Proximity labelling of ALPH1 in Trypanosoma brucei procyclic cells (endogenous TurboID fusion)

Trypanosomes lack the canonical decapping enzyme Dcp2 and instead remove mRNA caps with ALPH1, an ApaH-like phosphatase. Here full-length ALPH1 was fused to the biotin ligase TurboID at its own gene locus in procyclic (insect-stage) T. brucei. Biotinylated proteins were captured on streptavidin beads and compared with parental cells that carry no ligase, so enriched proteins are candidate neighbours of ALPH1.

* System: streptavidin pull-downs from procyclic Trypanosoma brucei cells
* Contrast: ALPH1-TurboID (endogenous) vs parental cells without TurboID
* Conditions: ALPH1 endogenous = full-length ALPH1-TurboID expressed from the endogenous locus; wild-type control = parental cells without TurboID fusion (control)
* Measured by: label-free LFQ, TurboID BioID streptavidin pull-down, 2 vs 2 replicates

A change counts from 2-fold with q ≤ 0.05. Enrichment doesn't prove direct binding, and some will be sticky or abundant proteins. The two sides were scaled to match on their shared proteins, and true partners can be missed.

Of 127 proteins compared, 50 were enriched.

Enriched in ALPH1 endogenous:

| gene name | accession | name | fold change | consistent replicates |
| --- | --- | --- | --- | --- |
| Tb927.10.4570 | Tb927.10.4570:mRNA-p1 | elongation factor 2 | 34-fold | 2/2 |

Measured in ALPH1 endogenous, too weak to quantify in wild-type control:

| gene | protein id | name | replicates detected |
| --- | --- | --- | --- |
| Tb927.11.3490 | Tb927.11.3490:mRNA-p1 | hypothetical protein, conserved | 2/2 |
| Tb927.7.3980 | Tb927.7.3980:mRNA-p1 | tc40 antigen-like | 2/2 |
| Tb927.6.640 | Tb927.6.640:mRNA-p1 | ApaH-like phosphatase ALPH1 | 2/2 |
| Tb927.9.12070 | Tb927.9.12070:mRNA-p1 | hypothetical protein, conserved | 2/2 |
| Tb927.10.1500 | Tb927.10.1500:mRNA-p1 | methionyl-tRNA synthetase, putative | 2/2 |
| Tb927.6.5010 | Tb927.6.5010:mRNA-p1 | hypothetical protein, conserved | 2/2 |
| Tb927.10.1510 | Tb927.10.1510:mRNA-p1 | CCR4-NOT transcription complex subunit 1 | 2/2 |
| Tb927.9.11050 | Tb927.9.11050:mRNA-p1 | 4E-interacting protein, putative | 2/2 |
| Tb927.4.2740 | Tb927.4.2740:mRNA-p1 | p25-alpha, putative | 2/2 |
| Tb927.4.960 | Tb927.4.960:mRNA-p1 | WD domain, G-beta repeat, putative | 2/2 |
| Tb927.9.6560 | Tb927.9.6560:mRNA-p1 | NAK family pseudokinase, putative | 2/2 |
| Tb927.7.4900 | Tb927.7.4900:mRNA-p1 | 5-3 exoribonuclease A | 2/2 |
| Tb927.8.2820 | Tb927.8.2820:mRNA-p1 | hypothetical protein, conserved | 2/2 |
| Tb11.02.5400b | Tb11.02.5400 | cystathionine beta-synthase, putative | 2/2 |
| Tb927.4.2070 | Tb927.4.2070:mRNA-p1 | antigenic protein, putative | 2/2 |
| Tb927.7.6770 | Tb927.7.6770:mRNA-p1 | Acyl CoA binding protein, putative | 2/2 |
| Tb927.10.2770 | Tb927.10.2770:mRNA-p1 | eukaryotic translation initiation factor 5, putative | 2/2 |
| Tb927.9.5730 | Tb927.9.5730:mRNA-p1 | nucleosome assembly protein-like protein | 2/2 |
| Tb10.v4.0033 | Tb10.v4.0033:mRNA-p1 | pumillo RNA binding protein PUF1 | 2/2 |
| Tb927.8.4500 | Tb927.8.4500:mRNA-p1 | Eukaryotic translation initiation factor 4 gamma 5 | 2/2 |
| Tb927.11.550 | Tb927.11.550:mRNA-p1 | Suppressor of clathrin deficiency 6, putative | 2/2 |
| Tb927.8.2030 | Tb927.8.2030:mRNA-p1 | Posterior and Ventral Edge protein 1 | 2/2 |
| Tb927.9.7110 | Tb927.9.7110:mRNA-p1 | GRAM domain containing protein, putative | 2/2 |
| Tb927.11.2260 | Tb927.11.2260:mRNA-p1 | Eukaryotic translation initiation factor 4E-1 | 2/2 |
| Tb927.11.14220 | Tb927.11.14220:mRNA-p1 | hypothetical protein, conserved | 2/2 |
| Tb927.10.10870 | Tb927.10.10870:mRNA-p1 | CMGC family protein kinase, putative | 2/2 |
| Tb927.7.1780 | Tb927.7.1780:mRNA-p1 | Adenine phosphoribosyltransferase, putative | 2/2 |
| Tb927.7.6620 | Tb927.7.6620.2:mRNA-p1 | Probable N6-adenine methyltransferase, putative | 2/2 |
| Tb927.6.4410 | P50244 | S-adenosylmethionine decarboxylase proenzyme | 2/2 |
| Tb927.11.15030 | Tb927.11.15030:mRNA-p1 | small GTPase | 2/2 |
| Tb927.11.11770 | Tb927.11.11770:mRNA-p1 | Eukaryotic translation initiation factor 4E-3 | 2/2 |
| Tb927.6.600 | Tb927.6.600:mRNA-p1 | ccr4-not transcription complex subunit | 2/2 |
| Tb927.3.1030 | Tb927.3.1030:mRNA-p1 | RNA-binding protein | 2/2 |
| Tb927.9.13610 | Tb927.9.13610:mRNA-p1 | helicase, putative | 2/2 |
| Tb927.10.12860 | Tb927.10.12860:mRNA-p1 | pre-RNA processing PIH1/Nop17, putative | 2/2 |
| Tb927.4.3890 | Tb927.4.3890:mRNA-p1 | ATP-dependent RNA helicase, putative | 2/2 |
| Tb927.10.7960 | Tb927.10.7960:mRNA-p1 | hypothetical protein, conserved | 2/2 |
| Tb927.11.16540 | Tb927.11.16540:mRNA-p1 | Roadblock/LC7 domain containing protein, putative | 2/2 |
| Tb927.7.4970 | Tb927.7.4970:mRNA-p1 | glutamine synthetase, putative | 2/2 |
| Tb927.7.190 | Tb927.7.190:mRNA-p1 | thimet oligopeptidase, putative | 2/2 |
| Tb927.3.1920 | Tb927.3.1920:mRNA-p1 | General negative regulator of transcription subunit 5 | 2/2 |
| Tb927.5.2950 | Tb927.5.2950:mRNA-p1 | Component of motile flagella 3 | 2/2 |
| Tb927.3.1240 | Tb927.3.1240:mRNA-p1 | Serine/threonine-protein phosphatase 2A, putative | 2/2 |
| Tb927.8.5950 | Tb927.8.5950:mRNA-p1 | mitogen-activated protein kinase kinase 4, putative | 2/2 |
| Tb927.1.670 | Tb927.1.670 | conserved protein, unknown function | 2/2 |
| Tb927.9.13490 | Tb927.9.13490:mRNA-p1 | metallo-peptidase, Clan MG, Family M24 | 2/2 |
| Tb927.11.6710 | Tb927.11.6710:mRNA-p1 | predicted tetratricopeptide repeat (TPR) protein | 2/2 |
| Tb927.9.3400 | Tb927.9.3400:mRNA-p1 | endo-beta-N-acetylglucosaminidase, putative | 2/2 |
| Tb927.11.13050 | Tb927.11.13050:mRNA-p1 | calmodulin | 2/2 |

Besides ALPH1 itself, the proteins seen only with the bait include the 5'-3' exoribonuclease XRNA, a CMGC-family kinase, the Tc40 antigen-like protein and the two conserved hypothetical proteins Tb927.11.3490 and Tb927.9.12070, which together form the proposed decapping complex. CCR4-NOT subunit 1 and a 4E-interacting protein point to wider links with mRNA deadenylation and translational control. Elongation factor 2 is abundant and often labelled nonspecifically by promiscuous biotin ligases, so its strong enrichment need not indicate a specific contact.